**Bacillus subtilis xpt, Xanthine phosphoribosyltransferase**

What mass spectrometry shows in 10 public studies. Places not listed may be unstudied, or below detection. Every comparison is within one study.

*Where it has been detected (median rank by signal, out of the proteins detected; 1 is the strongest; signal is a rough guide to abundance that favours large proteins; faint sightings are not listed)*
• pellicle biofilm | no. 330 of 2500 (1 study)
• cultured cells | no. 590 of 1700 (8 studies, middle half 390 to 840)

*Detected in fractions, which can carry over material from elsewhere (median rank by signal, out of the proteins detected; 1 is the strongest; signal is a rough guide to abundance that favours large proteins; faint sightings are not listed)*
• cultured cells, cytosol | no. 160 of 1100 (1 study)

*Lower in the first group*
• 3% ethanol (60 min) vs untreated, in Bacillus subtilis PY79 wild-type cells: 3× (n=3)
• 3% ethanol (60 min) vs untreated, in stressosome deletion strain, in Bacillus subtilis PY79 cells with clean deletion of rsbRA-rsbS and all other stressosome components: 3.1× (n=3)
• 3% ethanol (60 min) vs untreated, in rsbRA/rsbS stop-codon strain, in Bacillus subtilis PY79 cells with stop codons in rsbRA and rsbS and deletion of other stressosome components: 3.8× (n=3)
• transition phase vs late exponential phase, (p)ppGpp0 mutant, in Bacillus subtilis 168 cells grown in LB: 1.6× (n=4)
• 32 h vs 8 h of biofilm growth, in pellicle biofilm of Bacillus subtilis NCIB 3610: 3.5× (n=3)